SCO0324, Secreted protein, Streptomyces coelicolor

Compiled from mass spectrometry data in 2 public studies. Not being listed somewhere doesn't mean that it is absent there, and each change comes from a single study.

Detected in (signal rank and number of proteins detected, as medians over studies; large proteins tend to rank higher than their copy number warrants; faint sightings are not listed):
cultured cells: rank 910 of 1800 (1 study)

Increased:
Streptomyces coelicolor colonies grown on SFM agar | strain 2H1A vs wild type | 2.4-fold (n=3)
Streptomyces coelicolor colonies grown on SFM agar | strain 8H1B vs wild type | 3.8-fold (n=3)
Streptomyces coelicolor colonies grown on SFM agar | strain 9H1B vs wild type | 2.2-fold (n=3)